leucine rich repeat-containing protein (TGGT1_304670) in Toxoplasma gondii

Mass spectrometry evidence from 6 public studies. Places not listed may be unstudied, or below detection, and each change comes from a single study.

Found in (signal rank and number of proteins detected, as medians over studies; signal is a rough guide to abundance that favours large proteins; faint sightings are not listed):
* tachyzoites	#1400 of 4400 (3 studies, 900 to 2200)
* cultured cells	#1700 of 2600 (1 study)

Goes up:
* 1% oxygen vs 21% oxygen, in parasites with wild-type TgPRO [Toxoplasma gondii tachyzoites (RH dKU80 background) complemented with TgPRO, grown in human fibroblasts and isolated]: 1.5-fold (n=3)
* 1% oxygen vs 21% oxygen, in parasites with RNA-binding-deficient TgPRO mutant [Toxoplasma gondii tachyzoites (RH dKU80 background) complemented with TgPRO, grown in human fibroblasts and isolated]: 1.3-fold (n=3)

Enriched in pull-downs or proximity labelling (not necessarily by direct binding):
* TgTEP-TurboID vs wild type, 30 min biotin [streptavidin pull-downs of biotinylated proteins from Toxoplasma gondii RH tachyzoites]: quantified only in TgTEP-TurboID 30 min (n=3)